## DNAJA4 (DnaJ heat shock protein family (Hsp40) member A4) in Macaca fascicularis

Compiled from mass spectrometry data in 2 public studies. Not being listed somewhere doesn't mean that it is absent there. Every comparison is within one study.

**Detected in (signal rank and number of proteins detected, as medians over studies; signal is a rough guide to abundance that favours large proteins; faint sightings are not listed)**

• sperm: #410 of 1500 (1 study)
• spinal cord: #2100 of 5200 (1 study)
• cerebral cortex: #3400 of 5300 (1 study)